Caenorhabditis elegans puf-9 (PUM-HD domain-containing protein)

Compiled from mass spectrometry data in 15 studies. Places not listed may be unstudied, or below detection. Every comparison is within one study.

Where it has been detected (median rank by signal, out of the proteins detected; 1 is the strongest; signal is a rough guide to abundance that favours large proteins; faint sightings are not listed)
• young adult | no. 1800 of 5200 (2 studies, 1700 to 1800)
• whole animal | no. 2000 of 5200 (2 studies, 1900 to 2100)
• whole organism | no. 2100 of 4800 (4 studies, 2000 to 3500)
• whole body | no. 3000 of 5100 (4 studies, 2000 to 3400)

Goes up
• daf-2(e1370) vs wild type, both at day 15 of adulthood, in whole adult C. elegans worms: 3.7× (n=4)
• ncl-1 RNAi vs control RNAi at adult day 2, in whole adult Caenorhabditis elegans worms fed E. coli HT115: 1.6× (n=5)
• ncl-1 RNAi vs control RNAi at adult day 6, in whole adult Caenorhabditis elegans worms fed E. coli HT115: 1.8× (n=5)

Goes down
• added Hsp17 vs no added chaperone, in soluble fraction of lysate from non-synchronized hsp-17 deletion Caenorhabditis elegans heated at 37 °C: 1.7× (n=4)
• added Sip1 vs no added chaperone, in soluble fraction of lysate from non-synchronized hsp-17 deletion Caenorhabditis elegans heated at 37 °C: 1.9× (n=4)

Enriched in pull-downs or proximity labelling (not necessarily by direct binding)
• DAF-16::TurboID pull-down vs control line pull-down, wild-type background, in streptavidin pull-downs of biotinylated proteins from whole Caenorhabditis elegans animals: 27× (n=3)
• Sip1 pull-down vs pre-immune serum control, at 20 °C, in antiserum co-immunoprecipitations from lysate of mixed-stage Caenorhabditis elegans worms: 2.2× (n=3)
• TurboID::NPP-14 pull-down vs TurboID::PIE-1 3'UTR control, in TurboID proximity-labelling pull-downs from adult Caenorhabditis elegans: 4× (n=3)
• UV-crosslinked vs non-crosslinked oligo(dT) capture, wild type, in oligo(dT) pull-downs from young adult wild-type Caenorhabditis elegans worms: 110× (n=2)
• UV-crosslinked vs non-crosslinked oligo(dT) capture, vhl-1(ok161) mutant, in oligo(dT) pull-downs from young adult vhl-1(ok161) mutant Caenorhabditis elegans worms: 23× (n=2)